== Rosette leaf proteome of Arabidopsis thaliana after 10 days of iron deficiency versus full nutrition ==

Arabidopsis thaliana Col-0 plants in hydroponic culture were either kept on complete diluted Hoagland medium or transferred for 10 days to the same medium without FeEDTA, and whole rosette leaves were analysed. Iron is needed for heme and iron-sulfur proteins of photosynthetic and respiratory electron transport, for chlorophyll synthesis and for enzymes such as catalase and Fe superoxide dismutase.

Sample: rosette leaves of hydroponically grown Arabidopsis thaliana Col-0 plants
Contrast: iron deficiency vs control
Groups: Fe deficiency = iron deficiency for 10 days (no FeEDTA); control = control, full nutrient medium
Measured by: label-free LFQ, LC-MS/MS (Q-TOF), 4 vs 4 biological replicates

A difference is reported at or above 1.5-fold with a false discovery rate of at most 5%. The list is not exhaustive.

Of 1812 proteins compared, 164 were higher and 209 lower in “Fe deficiency” than in “control”.

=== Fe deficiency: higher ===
Gene name	Accession	Protein	Fold change
CHI	O24603	Endochitinase CHI	38×
CDI	Q9XIP8	Protein CDI	9.1×
FLAP1	Q8RWI0	FLUCTUATING-LIGHT-ACCLIMATION protein 1, chloroplastic	5.2×
HIR2	Q9CAR7	Hypersensitive-induced response protein 2	4.6×
EGC2	Q9ZV52	EG45-like domain containing protein 2	4.5×
ALAAT2	Q9LDV4	Alanine aminotransferase 2, mitochondrial	3.7×
AED1	Q9LEW3	Aspartyl protease AED1	3.6×
WAK1/WAK4/WAK3	Q39191	Wall-associated receptor kinase 1	3.2×
At1g75040	P28493	Pathogenesis-related protein 5	3.1×
NDB2	Q94BV7	External alternative NAD(P)H-ubiquinone oxidoreductase B2, mitochondrial	3.1×
RTNLB1	Q9SUR3	Reticulon-like protein B1	2.9×
MCD7.8	Q9FM97	Pyruvate kinase	2.9×
TIF3C1	O49160	Eukaryotic translation initiation factor 3 subunit C	2.8×
At2g37690	Q84TI2	phosphoribosylaminoimidazole carboxylase	2.7×
At3g08943	F4IYK3	ARM repeat superfamily protein	2.7×
GLN1-1	Q56WN1	Glutamine synthetase cytosolic isozyme 1-1	2.6×
At5g25754	F4JY76	Eukaryotic translation initiation factor 3 subunit L	2.6×
PDC2	Q9FFT4	Pyruvate decarboxylase 2	2.6×
NAP1;3	Q94K07	Nucleosome assembly protein 1;3	2.6×
At2g36580	Q9SJQ0	Pyruvate kinase	2.5×
At4g10320	F4JLM5	Isoleucine--tRNA ligase, cytoplasmic	2.5×
F4F15.340	Q9SUY2	AT3g52230/F4F15_340	2.5×
SLP1	Q93VP9	SPFH/Band 7/PHB domain-containing membrane-associated protein family	2.5×
At2g14610	P33154	Pathogenesis-related protein 1	2.5×
RD19C	Q9SUL1	Probable cysteine protease RD19C	2.5×
BAM2	O65258	Beta-amylase 2, chloroplastic	2.4×
NHL3	Q9FNH6	NDR1/HIN1-like protein 3	2.4×
RD19A	P43296	Cysteine protease RD19A	2.4×
OEP24B	Q8H0Y1	Outer envelope pore protein 24B, chloroplastic	2.4×
NAP1;2	Q9ZUP3	Nucleosome assembly protein 1;2	2.4×
RPN9B	Q8GYA6	26S proteasome non-ATPase regulatory subunit 13 homolog B	2.4×
APP1	F4JQH3	Aminopeptidase P1	2.3×
MMT1	Q9LTB2	Methionine S-methyltransferase	2.3×
ABCG36	Q9XIE2	ABC transporter G family member 36	2.3×
At4g12290	Q8L742	Amine oxidase	2.2×
KEA1	Q9ZTZ7	K(+) efflux antiporter 1, chloroplastic	2.2×
CHC2	Q0WLB5	Clathrin heavy chain 2	2.2×
NRP1/NRP2	Q9CA59	NAP1-related protein 1	2.2×
TRN1	Q8H0U4	Transportin-1	2.2×
CAD1	Q9CAI3	Probable cinnamyl alcohol dehydrogenase 1	2.2×
TMN9/TMN8	Q9C5N2	Transmembrane 9 superfamily member 9	2.2×
NAP1;1	Q9SZI2	Nucleosome assembly protein 1;1	2.1×
PUR5	Q05728	Phosphoribosylformylglycinamidine cyclo-ligase, chloroplastic	2.1×
At3g59020	F4J738	Importin beta-like SAD2 homolog	2.1×
DMR6	Q9FLV0	Protein DOWNY MILDEW RESISTANCE 6	2.1×
PYD1	Q9LVI9	Dihydropyrimidine dehydrogenase (NADP(+)), chloroplastic	2.1×
PER42	Q9SB81	Peroxidase 42	2×
BGLU26	O64883	Beta-glucosidase 26, peroxisomal	2×
PAP2	O49629	Probable plastid-lipid-associated protein 2, chloroplastic	2×
MORF8	Q9LKA5	Multiple organellar RNA editing factor 8, chloroplastic/mitochondrial	2×
TIP1-2	Q41963	Aquaporin TIP1-2	2×
ERD14	P42763	Dehydrin ERD14	2×
VHA-a3	Q8W4S4	V-type proton ATPase subunit a3	2×
RHD3	P93042	Protein ROOT HAIR DEFECTIVE 3	2×
SYP121	Q9ZSD4	Syntaxin-121	2×
GLX2-4	Q8LDW8	Probable hydroxyacylglutathione hydrolase 2, chloroplastic	2×
APT1	P31166	Adenine phosphoribosyltransferase 1, chloroplastic	2×
SYP71	Q9SF29	Syntaxin-71	2×
LEC	Q9LJR2	Lectin-like protein LEC	2×
NOP56	Q9SGT7	Nucleolar protein 56	1.9×
CRK8	O65468	Cysteine-rich receptor-like protein kinase 8	1.9×
GSL-OH	Q9SKK4	Probable 2-oxoacid dependent dioxygenase	1.9×
MPK4/MPK11	Q39024	Mitogen-activated protein kinase 4	1.9×
MCA23.20	Q9FIJ5	AT5g47860/MCA23_20	1.9×
ABCB28	Q8LPQ6	ABC transporter B family member 28	1.9×
IDH2	P93032	Isocitrate dehydrogenase [NAD] regulatory subunit 2, mitochondrial	1.9×
At4g28740	F4JM22	LOW PSII ACCUMULATION-like protein	1.9×
FOLD4	O65271	Bifunctional protein FolD 4, chloroplastic	1.8×
At3g02880	Q9M8T0	Probable inactive receptor kinase At3g02880	1.8×
GDH2	Q38946	Glutamate dehydrogenase 2	1.8×
HISN4	Q9SZ30	Imidazole glycerol phosphate synthase hisHF, chloroplastic	1.8×
At5g10920	Q9LEU8	Argininosuccinate lyase, chloroplastic	1.8×
CHC1	Q0WNJ6	Clathrin heavy chain 1	1.8×
ASP2	P46645	Aspartate aminotransferase, cytoplasmic isozyme 1	1.8×
ORP3C	Q93Y40	Oxysterol-binding protein-related protein 3C	1.8×
APA1	O65390	Aspartic proteinase A1	1.8×
GSTF6	P42760	Glutathione S-transferase F6	1.8×
VAMP722	P47192	Vesicle-associated membrane protein 722	1.8×
2-OXOGLUTARATE	Q9LJ65	2-oxoglutarate (2OG) and Fe(II)-dependent oxygenase superfamily protein	1.8×
ALDH7B4	Q9SYG7	Aldehyde dehydrogenase family 7 member B4	1.8×
AHA2	P19456	ATPase 2, plasma membrane-type	1.8×
ALAAT1	F4I7I0	Alanine aminotransferase 1, mitochondrial	1.8×
UBP12	Q9FPT1	Ubiquitin C-terminal hydrolase 12	1.8×
KPNB1	Q9FJD4	Importin subunit beta-1	1.8×
At5g02940	Q8VZM7	Putative ion channel POLLUX-like 1	1.7×
At4g13360	Q9T0K7	3-hydroxyisobutyryl-CoA hydrolase-like protein 3, mitochondrial	1.7×
F18E5.200	O65423	AT4g21580/F18E5_200	1.7×
PPDK	O23404	Pyruvate, phosphate dikinase 1, chloroplastic	1.7×
STL2P	Q39221	SEC12-like protein 2	1.7×
At5g61510	A1L4Y4	Probable quinone oxidoreductase	1.7×
BETAB-AD	Q9SUS3	Beta-adaptin-like protein B	1.7×
NAD-ME2	Q8L7K9	NAD-dependent malic enzyme 2, mitochondrial	1.7×
ENO1	Q9C9C4	Enolase 1, chloroplastic	1.7×
HXK1	Q42525	Hexokinase-1	1.7×
MPK6	Q39026	Mitogen-activated protein kinase 6	1.7×
EMB1027	O23247	Arginine--tRNA ligase, chloroplastic/mitochondrial	1.7×
At1g52360	Q9C827	Coatomer subunit beta'-2	1.7×
CRRSP55	Q9LV60	Cysteine-rich repeat secretory protein 55	1.7×
LACS4	Q9T0A0	Long chain acyl-CoA synthetase 4	1.7×
At1g18070	Q9LMS7	T10F20.8 protein	1.7×
At4g22670	Q93YR3	FAM10 family protein At4g22670	1.7×
F24M12.40	Q9SD45	soluble epoxide hydrolase	1.6×
AILP1	Q94BR2	Aluminum induced protein with YGL and LRDR motifs	1.6×
SKD1	Q9ZNT0	Protein SUPPRESSOR OF K(+) TRANSPORT GROWTH DEFECT 1	1.6×
IAR4	Q8H1Y0	Pyruvate dehydrogenase E1 component subunit alpha-2, mitochondrial	1.6×
CEQORH	Q9SV68	Chloroplast envelope quinone oxidoreductase homolog	1.6×
OSCA3.1	Q9C8G5	Hyperosmolality-gated Ca2+ permeable channel 3.1	1.6×
NAD-ME1	Q9SIU0	NAD-dependent malic enzyme 1, mitochondrial	1.6×
MDB19.5	Q94JY3	Alpha/beta-Hydrolases superfamily protein	1.6×
SDH1-1/SDH1-2	O82663	Succinate dehydrogenase [ubiquinone] flavoprotein subunit 1, mitochondrial	1.6×
At1g23130	O49304	At1g23130/T26J12_10	1.6×
GLN1-3	Q9LVI8	Glutamine synthetase cytosolic isozyme 1-3	1.6×
MRH10.13	Q9FNC4	HAD superfamily, subfamily IIIB acid phosphatase	1.6×
CSY4	P20115	Citrate synthase 4, mitochondrial	1.6×
At4g34450	Q0WW26	Coatomer subunit gamma	1.6×
PBD2/PBD1	O24633	Proteasome subunit beta type-2-B	1.6×
COR47	P31168	Dehydrin COR47	1.6×
PYRB	P49077	Aspartate carbamoyltransferase, chloroplastic	1.6×
AVP1	P31414	Pyrophosphate-energized vacuolar membrane proton pump 1	1.6×
SCPL46	Q8VY01	Serine carboxypeptidase-like 46	1.6×
At4g37550	B9DFI3	AT4G37550 protein	1.6×
DRP2A	Q9SE83	Dynamin-2A	1.6×
HSP70-9	Q8GUM2	Heat shock 70 kDa protein 9, mitochondrial	1.6×
TRA2	Q9LYR4	Aldolase-type TIM barrel family protein	1.6×
HPR2	Q9CA90	Glyoxylate/hydroxypyruvate reductase A HPR2	1.6×
RPT6A/RPT6B	Q9C5U3	26S proteasome regulatory subunit 8 homolog A	1.6×
APM1	Q8VZH2	Aminopeptidase M1	1.6×
MBF1A/MBF1B	Q9SJI8	Multiprotein-bridging factor 1a	1.6×
PLDALPHA1	Q38882	Phospholipase D alpha 1	1.6×
At3g55410	F4IWV2	2-oxoglutarate dehydrogenase, mitochondrial	1.6×
ALDH2C4	Q56YU0	Aldehyde dehydrogenase family 2 member C4	1.6×
PHB6	Q9SIL6	Prohibitin-6, mitochondrial	1.6×
At4g13200	Q8LDV3	Uncharacterized protein At4g13200, chloroplastic	1.6×
At3g12390	Q9LHG9	Nascent polypeptide-associated complex subunit alpha-like protein 1	1.6×
TIL	Q9FGT8	Temperature-induced lipocalin-1	1.6×
DJ1F	Q9M1G8	DJ-1 protein homolog F	1.6×
At5g19860	Q7XA63	At5g19860	1.6×
SEH	Q42566	soluble epoxide hydrolase	1.5×
PUX8	F4JPR7	Plant UBX domain-containing protein 8	1.5×
CRT3	O04153	Calreticulin-3	1.5×
CATHB3	Q94K85	Cathepsin B-like protease 3	1.5×
At5g39570	Q9FKA5	Uncharacterized protein At5g39570	1.5×
AHA1	P20649	ATPase 1, plasma membrane-type	1.5×
PYRE-F	Q42586	Uridine 5'-monophosphate synthase	1.5×
GSTF2/GSTF3	P46422	Glutathione S-transferase F2	1.5×
SCPL49	P32826	Serine carboxypeptidase-like 49	1.5×
SEC31B	Q8L611	Protein transport protein SEC31 homolog B	1.5×
ACS	B9DGD6	Acetyl-coenzyme A synthetase, chloroplastic/glyoxysomal	1.5×
F18L15.150	Q9SN96		1.5×
At5g13850	Q6ICZ8	Nascent polypeptide-associated complex subunit alpha-like protein 3	1.5×
GDH1	Q43314	Glutamate dehydrogenase 1	1.5×
VHA-d1	Q9LJI5	V-type proton ATPase subunit d1	1.5×
LYM2	O23006	LysM domain-containing GPI-anchored protein 2	1.5×
KETCH1	Q93VS8	ARM repeat superfamily protein	1.5×
CRT1	O04151	Calreticulin-1	1.5×
At5g07340	Q38798	Calnexin homolog 2	1.5×
ARGAH2	Q9ZPF5	Arginase 2, chloroplastic/mitochondrial	1.5×
MJB24.14	Q9LVC5	glucose-6-phosphate 1-epimerase	1.5×
F15H11.2	Q9S791	At1g70770	1.5×
MPT3	Q9FMU6	Mitochondrial phosphate carrier protein 3, mitochondrial	1.5×
CLMP1	O48802	Protein CLMP1	1.5×
RPN1A	Q9SIV2	26S proteasome non-ATPase regulatory subunit 2 homolog A	1.5×

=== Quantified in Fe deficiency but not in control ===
Symbol	Accession	Protein	Replicates detected
BRR2A	Q9SYP1	DExH-box ATP-dependent RNA helicase DExH12	4/4
SGT1B	Q9SUT5	Protein SGT1 homolog B	4/4

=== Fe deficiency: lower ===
Gene name	Protein id	Name	Fold change
FDC1	O23344	Ferredoxin C 1, chloroplastic	31×
ENH1	Q9FFJ2	Rubredoxin family protein	24×
FD2	P16972	Ferredoxin-2, chloroplastic	20×
ACO1	Q42560	Aconitate hydratase 1	8×
APR2	P92981	5'-adenylylsulfate reductase 2, chloroplastic	7.8×
CAT3	Q42547	Catalase-3	6.8×
SIR	Q9LZ66	Assimilatory sulfite reductase (ferredoxin), chloroplastic	6.1×
FSD1	P21276	Superoxide dismutase [Fe] 1, chloroplastic	5.1×
APXS	Q42592	L-ascorbate peroxidase S, chloroplastic/mitochondrial	4.9×
PSBQ2	Q41932	Oxygen-evolving enhancer protein 3-2, chloroplastic	4.4×
PTAC16	Q9STF2	Protein PLASTID TRANSCRIPTIONALLY ACTIVE 16, chloroplastic	4.3×
petC	Q9ZR03	Cytochrome b6-f complex iron-sulfur subunit, chloroplastic	4.3×
FTRA2	Q8LBP6	Ferredoxin-thioredoxin reductase subunit A2, chloroplastic	4.1×
MJC20.18	Q8RWR9	Uncharacterized protein At5g42070	3.6×
APX1	Q05431	L-ascorbate peroxidase 1, cytosolic	3.6×
PAP8	Q941D3	Probable plastid-lipid-associated protein 8, chloroplastic	3.5×
PSAN	P49107	Photosystem I reaction center subunit N, chloroplastic	3.5×
PSAE1	Q9S831	Photosystem I reaction center subunit IV A, chloroplastic	3.5×
petA	P56771	Cytochrome f	3.4×
ABCI6	Q9CAF5	ABC transporter I family member 6, chloroplastic	3.4×
PSAD2/psaD1	Q9SA56	Photosystem I reaction center subunit II-2, chloroplastic	3.4×
SOX	Q9S850	Sulfite oxidase	3.4×
PORB	P21218	Protochlorophyllide reductase B, chloroplastic	3.3×
psaC	P62090	Photosystem I iron-sulfur center	3.2×
THIC	O82392	Phosphomethylpyrimidine synthase, chloroplastic	3.2×
CP12-2	Q9LZP9	Calvin cycle protein CP12-2, chloroplastic	3.2×
PNSL1	O80634	Photosynthetic NDH subunit of lumenal location 1, chloroplastic	3.1×
PSAH2	Q9SUI6	Photosystem I reaction center subunit VI-2, chloroplastic	3.1×
PSAG	Q9S7N7	Photosystem I reaction center subunit V, chloroplastic	3.1×
LHCA3	Q9SY97	Photosystem I chlorophyll a/b-binding protein 3-1, chloroplastic	3×
PSAF	Q9SHE8	Photosystem I reaction center subunit III, chloroplastic	3×
ndhM	Q2V2S7	NAD(P)H-quinone oxidoreductase subunit M, chloroplastic	3×
SSU1	Q9ZW85	3-isopropylmalate dehydratase small subunit 1	2.9×
PSAE2	Q9S714	Photosystem I reaction center subunit IV B, chloroplastic	2.8×
FTRC	Q9SJ89	Ferredoxin-thioredoxin reductase catalytic chain, chloroplastic	2.8×
IIL1	Q94AR8	3-isopropylmalate dehydratase large subunit, chloroplastic	2.7×
LHCA2	Q9SYW8	Photosystem I chlorophyll a/b-binding protein 2, chloroplastic	2.7×
FAB2	O22832	Stearoyl-[acyl-carrier-protein] 9-desaturase 7, chloroplastic	2.7×
ndhN	Q9LVM2	NAD(P)H-quinone oxidoreductase subunit N, chloroplastic	2.7×
ndhU	Q84VQ4	NAD(P)H-quinone oxidoreductase subunit U, chloroplastic	2.7×
NIR1	Q39161	Ferredoxin--nitrite reductase, chloroplastic	2.6×
CAM5/CAM6/CAM7/…	Q682T9	Calmodulin-5	2.6×
At4g18440	Q8RY94	Adenylosuccinate lyase	2.6×
PNSB2	Q94AQ8	Photosynthetic NDH subunit of subcomplex B 2, chloroplastic	2.6×
CYTB5-C	Q9ZNV4	Cytochrome B5 isoform C	2.5×
XTH6	Q8LF99	Probable xyloglucan endotransglucosylase/hydrolase protein 6	2.5×
PSAL	Q9SUI4	Photosystem I reaction center subunit XI, chloroplastic	2.5×
CP12-1	O22914	Calvin cycle protein CP12-1, chloroplastic	2.4×
RD29A	Q06738	Low-temperature-induced 78 kDa protein	2.4×
COR15B	Q9SIN5	Protein COLD-REGULATED 15B, chloroplastic	2.4×
RAF1.2	Q9SR19	Rubisco accumulation factor 1.2, chloroplastic	2.4×
At2g45060	Q94AZ5	Alanine-tRNA ligase	2.4×
petB	P56773	Cytochrome b6	2.4×
ATS1	Q43307	Glycerol-3-phosphate acyltransferase, chloroplastic	2.4×
PSBO1	P23321	Oxygen-evolving enhancer protein 1-1, chloroplastic	2.3×
PNSL3	Q9SGH4	Photosynthetic NDH subunit of lumenal location 3, chloroplastic	2.3×
UGT72B1	Q9M156	UDP-glycosyltransferase 72B1	2.3×
ABCI8	Q9ZS97	Iron-sulfur cluster assembly SufBD family protein ABCI8, chloroplastic	2.3×
CAO	O22265	Signal recognition particle 43 kDa protein, chloroplastic	2.3×
COR15A	Q42512	Protein COLD-REGULATED 15A, chloroplastic	2.3×
PSBR	P27202	Photosystem II 10 kDa polypeptide, chloroplastic	2.3×
LHCB6	Q9LMQ2	Chlorophyll a-b binding protein, chloroplastic	2.3×
PSBP1	Q42029	Oxygen-evolving enhancer protein 2-1, chloroplastic	2.2×
rps15	P56805	Small ribosomal subunit protein uS15c	2.2×
PIFI	F4J036	Post-illumination chlorophyll fluorescence increase	2.2×
LHCA1	Q01667	Chlorophyll a-b binding protein 6, chloroplastic	2.2×
PORC	O48741	Protochlorophyllide reductase C, chloroplastic	2.2×
LHCA4	P27521	Chlorophyll a-b binding protein 4, chloroplastic	2.2×
CHLM	Q9SW18	Magnesium protoporphyrin IX methyltransferase, chloroplastic	2.2×
YCF54	Q9LVM3	Protein YCF54, chloroplastic	2.1×
AED3	O04496	Aspartyl protease AED3	2.1×
ndhH	P56753	NAD(P)H-quinone oxidoreductase subunit H, chloroplastic	2.1×
CURT1B	Q8LCA1	Protein CURVATURE THYLAKOID 1B, chloroplastic	2.1×
LHCB3	Q9S7M0	Chlorophyll a-b binding protein 3, chloroplastic	2.1×
rps18	P56807	Small ribosomal subunit protein bS18c	2.1×
PDH-E1 ALPHA	O24457	Pyruvate dehydrogenase E1 component subunit alpha-3, chloroplastic	2×
RPE	Q9SAU2	Ribulose-5-phosphate-3-epimerase, chloroplastic	2×
CRD1	Q9M591	Magnesium-protoporphyrin IX monomethyl ester [oxidative] cyclase, chloroplastic	2×
RHM1	Q9SYM5	Trifunctional UDP-glucose 4,6-dehydratase/UDP-4-keto-6-deoxy-D-glucose 3,5-epimerase/UDP-4-keto-L-rhamnose-reductase RHM1	2×
PSBO2	Q9S841	Oxygen-evolving enhancer protein 1-2, chloroplastic	2×
FUM2	Q9FI53	Fumarate hydratase 2	2×
FNRL	Q9XI55	F9L1.8 protein	2×
rps4	P56799	Small ribosomal subunit protein uS4c	2×
rps7-A	P61841	Small ribosomal subunit protein uS7cz/uS7cy	2×
At5g42765	F4K329	Plasma membrane fusion protein	2×
AHB2	O24521	Anaerobic nitrite reductase AHB2	2×
T19K24.17	O48588	Molybdenum cofactor sulfurase family protein	2×
CAT2	P25819	Catalase-2	2×
THI1	Q38814	Thiamine thiazole synthase, chloroplastic	1.9×
ACLA-1	Q9SGY2	ATP-citrate synthase alpha chain protein 1	1.9×
SKL1	Q9LW20	Probable inactive shikimate kinase like 1, chloroplastic	1.9×
PNSL4	Q9SCY3	Photosynthetic NDH subunit of lumenal location 4, chloroplastic	1.9×
AOC2/AOC1	Q9LS02	Allene oxide cyclase 2, chloroplastic	1.9×
At1g62780	Q8VY70	Dimethylallyl, adenosine tRNA methylthiotransferase	1.9×
At5g52970	Q9LVV5	Thylakoid lumenal 15.0 kDa protein 2, chloroplastic	1.9×
FBA5	O65581	Fructose-bisphosphate aldolase 5, cytosolic	1.9×
PSRP5	Q9LER7	Large ribosomal subunit protein cL37	1.9×
At3g59780	F4J9G2	Rhodanese/Cell cycle control phosphatase superfamily protein	1.9×
ndhK	P56756	NAD(P)H-quinone oxidoreductase subunit K, chloroplastic	1.9×
SAM2	P17562	S-adenosylmethionine synthase 2	1.9×
PMDH2	Q9ZP05	Malate dehydrogenase 2, peroxisomal	1.8×
psaB	P56767	Photosystem I P700 chlorophyll a apoprotein A2	1.8×
AGT1	Q56YA5	Serine--glyoxylate aminotransferase	1.8×
CURT1A	O04616	Protein CURVATURE THYLAKOID 1A, chloroplastic	1.8×
LHCB1.3/LHCB1.2/LHCB1.1	P04778	Chlorophyll a-b binding protein 1, chloroplastic	1.8×
MED24.18	Q940I2	Thioredoxin family protein	1.8×
CHLP	Q9CA67	Geranylgeranyl diphosphate reductase, chloroplastic	1.8×
psbE	P56779	Cytochrome b559 subunit alpha	1.8×
RAF1.1	Q9LKR8	Rubisco accumulation factor 1.1, chloroplastic	1.8×
RBB1	F4KHD5	A-kinase anchor-like protein	1.8×
PNSL2	Q9XI73	Photosynthetic NDH subunit of lumenal location 2, chloroplastic	1.8×
rps8	P56801	Small ribosomal subunit protein uS8c	1.8×
MIF21.11	Q9LUB2	indole-3-glycerol-phosphate synthase	1.8×
At2g07698	F4IMB5	ATP synthase subunit alpha	1.8×
SVB	Q9FXB0	At1g56580/F25P12_18	1.8×
RPL29	Q9FJP3	Large ribosomal subunit protein uL29c	1.8×
PSBQ1	Q9XFT3	Oxygen-evolving enhancer protein 3-1, chloroplastic	1.8×
At3g05900	F4J9K9	Neurofilament protein-like protein	1.8×
F15G16.210	Q9M356	Eukaryotic aspartyl protease family protein	1.8×
CHLI2	Q5XF33	Magnesium-chelatase subunit ChlI-2, chloroplastic	1.7×
LHCB4.2	Q9XF88	Chlorophyll a-b binding protein CP29.2, chloroplastic	1.7×
At5g47190	Q8RXX5	Large ribosomal subunit protein bL19cy	1.7×
At1g29670	Q9C7N4	GDSL esterase/lipase At1g29670	1.7×
OASB	P47999	Cysteine synthase, chloroplastic/chromoplastic	1.7×
HISN1A	Q9S762	ATP phosphoribosyltransferase 1, chloroplastic	1.7×
LIL3.2	Q6NKS4	Light-harvesting complex-like protein 3 isotype 2, chloroplastic	1.7×
ISPD	P69834	2-C-methyl-D-erythritol 4-phosphate cytidylyltransferase, chloroplastic	1.7×
PDH-E1 BETA/E1-BETA-2	Q9C6Z3	Pyruvate dehydrogenase E1 component subunit beta-2, chloroplastic	1.7×
At5g14910	Q93VK7	AT5g14910/F2G14_30	1.7×
F13G24.260	Q9SD78	Furry	1.7×
LHCB5	Q9XF89	Chlorophyll a-b binding protein CP26, chloroplastic	1.7×
HEME2	O22886	Uroporphyrinogen decarboxylase 2, chloroplastic	1.7×
rpl16	P56793	Large ribosomal subunit protein uL16c	1.7×
AK2/AK3	O23653	Aspartokinase 2, chloroplastic	1.7×
ISPG	F4K0E8	4-hydroxy-3-methylbut-2-en-1-yl diphosphate synthase (ferredoxin), chloroplastic	1.7×
CGS1	P55217	Cystathionine gamma-synthase 1, chloroplastic	1.7×
At1g29660	Q9C7N5	GDSL esterase/lipase At1g29660	1.7×
LHB1B1	Q39142	Chlorophyll a-b binding protein, chloroplastic	1.7×
ML3	Q9FF98	MD-2-related lipid-recognition protein 3	1.7×
PSRP2	Q8VYM4	Small ribosomal subunit protein cS22	1.7×
SAM1	P23686	S-adenosylmethionine synthase 1	1.7×
LHCB4.1	Q07473	Chlorophyll a-b binding protein CP29.1, chloroplastic	1.7×
rps19	P56808	Small ribosomal subunit protein uS19c	1.7×
PTAC5	A1A6M1	Protein disulfide isomerase pTAC5, chloroplastic	1.7×
GGPPS1	P34802	Heterodimeric geranylgeranyl pyrophosphate synthase large subunit 1, chloroplastic	1.7×
DRT112	P42699	Plastocyanin major isoform, chloroplastic	1.7×
PNSB1	Q9S9N6	Photosynthetic NDH subunit of subcomplex B 1, chloroplastic	1.7×
OMT1	Q9FK25	Flavone 3'-O-methyltransferase 1	1.6×
ATPD	Q9SSS9	ATP synthase subunit delta, chloroplastic	1.6×
psaA	P56766	Photosystem I P700 chlorophyll a apoprotein A1	1.6×
FIP	Q9FPH2	AT5g02160	1.6×
CHLH	Q9FNB0	Magnesium-chelatase subunit ChlH, chloroplastic	1.6×
At1g68590	Q9SX22	Small ribosomal subunit protein cS23z	1.6×
RPL17	Q9M385	Large ribosomal subunit protein bL17c	1.6×
KAT5	Q570C8	3-ketoacyl-CoA thiolase 5, peroxisomal	1.6×
STIC2	O82230	Nucleoid-associated protein At2g24020, chloroplastic	1.6×
UGD3	Q9LF33	UDP-glucose 6-dehydrogenase 3	1.6×
CHL	Q9STS7	Chloroplastic lipocalin	1.6×
RPS16-1	O65686	Small ribosomal subunit protein bS16cy	1.6×
GSTL2	Q9M2W2	Glutathione S-transferase L2, chloroplastic	1.6×
ATPC1	Q01908	ATP synthase gamma chain 1, chloroplastic	1.6×
At1g03680	O48737	Thioredoxin M1, chloroplastic	1.6×
RPS17	P16180	Small ribosomal subunit protein uS17c	1.6×
HEMB1	Q9SFH9	Delta-aminolevulinic acid dehydratase 1, chloroplastic	1.6×
FTSZ2-1	O82533	Cell division protein FtsZ homolog 2-1, chloroplastic	1.6×
BCAT3	Q9M401	Branched-chain-amino-acid aminotransferase 3, chloroplastic	1.6×
FKBP19	Q9LYR5	Peptidyl-prolyl cis-trans isomerase FKBP19, chloroplastic	1.6×
FFC	P37107	Signal recognition particle subunit SRP54, chloroplastic	1.6×
psbC	P56778	Photosystem II CP43 reaction center protein	1.6×
XTH7	Q8LER3	Probable xyloglucan endotransglucosylase/hydrolase protein 7	1.6×
At4g02530	O22773	Thylakoid lumenal 16.5 kDa protein, chloroplastic	1.6×
MPH1	Q9FL44	Protein MAINTENANCE OF PSII UNDER HIGH LIGHT 1	1.6×
ACO3	Q9SIB9	Aconitate hydratase 3, mitochondrial	1.6×
RPS20	Q9ASV6	Small ribosomal subunit protein bS20c	1.6×
OASA1	P47998	Cysteine synthase 1	1.6×
rps5	P93014	Small ribosomal subunit protein uS5c	1.6×
PAL3/PAL4/PAL2/…	P45725	Phenylalanine ammonia-lyase 3	1.6×
CYP706A2	O49652	Cytochrome P450 - like protein	1.6×
RPL3A	Q9SKX4	Large ribosomal subunit protein uL3c	1.6×
FLU	Q940U6	Protein FLUORESCENT IN BLUE LIGHT, chloroplastic	1.6×
RPS6	Q8VY91	Small ribosomal subunit protein bS6c	1.6×
IPMS1	Q9LPR4	2-isopropylmalate synthase 1, chloroplastic	1.6×
RPL24	P92959	Large ribosomal subunit protein uL24c	1.5×
RPL6	O23049	Large ribosomal subunit protein uL6c	1.5×
GATC	F4JV80	Glutamyl-tRNA(Gln) amidotransferase subunit C, chloroplastic/mitochondrial	1.5×
CCP1	B9DGC0	AT2G34560 protein	1.5×
RPL31	Q9FWS4	Large ribosomal subunit protein bL31c	1.5×
At3g02730	Q9XFH8	Thioredoxin F1, chloroplastic	1.5×
psbA	P83755	Photosystem II protein D1	1.5×
CPN10-1	Q9M1C2	10 kDa chaperonin 1, chloroplastic	1.5×
RPL9	P25864	Large ribosomal subunit protein bL9c	1.5×
CP33	Q39061	RNA-binding protein CP33, chloroplastic	1.5×
RH3	Q8L7S8	DEAD-box ATP-dependent RNA helicase 3, chloroplastic	1.5×
GLXI-LIKE	Q9LTR8	At5g57040	1.5×
CAC3	Q9LD43	Acetyl-coenzyme A carboxylase carboxyl transferase subunit alpha, chloroplastic	1.5×
At5g02240	Q94EG6	Uncharacterized protein At5g02240	1.5×
CYP37	P82869	Peptidyl-prolyl cis-trans isomerase CYP37, chloroplastic	1.5×
PSA3	Q9M3C6	Photosystem I assembly factor PSA3, chloroplastic	1.5×
RPS1	Q93VC7	Small ribosomal subunit protein bS1c	1.5×
RPL15	P25873	Large ribosomal subunit protein uL15c	1.5×
GLO2	Q9LRS0	Glycolate oxidase 2	1.5×
SKL2	O82290	Probable inactive shikimate kinase like 2, chloroplastic	1.5×
RPL13B	P41127	Large ribosomal subunit protein eL13z	1.5×
RPL21	P51412	Large ribosomal subunit protein bL21c	1.5×
RCA	P10896	Ribulose bisphosphate carboxylase/oxygenase activase, chloroplastic	1.5×
CHLI1	P16127	Magnesium-chelatase subunit ChlI-1, chloroplastic	1.5×
ENODL19	Q9STZ8	Early nodulin-like protein 19	1.5×
RPL1	Q9LY66	Large ribosomal subunit protein uL1c	1.5×
atpE	P09468	ATP synthase epsilon chain, chloroplastic	1.5×

Many of the most reduced proteins carry iron cofactors: ferredoxins FDC1 and FD2, aconitase ACO1, sulfite and adenylylsulfate reductases, catalase-3, Fe superoxide dismutase FSD1, and the cytochrome b6f and photosystem I iron-sulfur subunits. Among the increases are defence-associated proteins such as endochitinase CHI and pathogenesis-related proteins 1 and 5, together with the alternative NAD(P)H dehydrogenase NDB2. Iron-deficient leaves become chlorotic, so part of the drop in chloroplast proteins may reflect fewer or smaller chloroplasts.